# NdufA3 (NADH dehydrogenase [ubiquinone] 1 alpha subcomplex subunit 3), Drosophila melanogaster

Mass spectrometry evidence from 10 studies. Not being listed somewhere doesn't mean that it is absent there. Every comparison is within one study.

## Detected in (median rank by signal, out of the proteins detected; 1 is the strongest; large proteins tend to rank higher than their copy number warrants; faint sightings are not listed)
* flight muscle  rank 460 of 2200 (1 study)
* head  rank 1100 of 4600 (4 studies, 440 to 2100)
* testis  rank 1500 of 5700 (1 study)
* prepupa  rank 2800 of 6900 (1 study)

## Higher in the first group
* P. entomophila infection (6 h) vs uninfected [dissected guts of adult male Drosophila melanogaster]: 1.7× (n=5)
* P. entomophila infection (16 h) vs uninfected [dissected guts of adult male Drosophila melanogaster]: 1.7× (n=5)
* P. entomophila infection (16 h) vs uninfected [dissected guts of adult female Drosophila melanogaster]: 3.8× (n=5)

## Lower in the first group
* POLγ exonuclease-deficient mtDNA mutator vs tamas wild-type control [fat body of third instar Drosophila melanogaster larvae]: 2.2× (n=4)
* salm knockdown vs wild type [indirect flight muscles of adult Drosophila melanogaster]: 5× (n=2)
* POLγ exonuclease-deficient mtDNA mutator vs tamas wild-type control [whole third instar Drosophila melanogaster larvae]: 3.1× (n=4)

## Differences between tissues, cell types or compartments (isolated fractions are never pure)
* jump muscle vs flight muscle [Drosophila melanogaster]: 12× lower (n=2)